== sepF2 (Cell division protein SepF 2), Streptomyces coelicolor ==

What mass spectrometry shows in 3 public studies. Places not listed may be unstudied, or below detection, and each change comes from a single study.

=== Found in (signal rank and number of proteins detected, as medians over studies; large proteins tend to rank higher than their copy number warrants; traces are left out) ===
- cultured cells  #670 of 2000 (3 studies, 440 to 1000)

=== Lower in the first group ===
- Streptomyces coelicolor colonies grown on SFM agar | strain 2H1I vs wild type | 2.9x (n=3)
- Streptomyces coelicolor colonies grown on SFM agar | strain 9H1A vs wild type | 2.3x (n=3)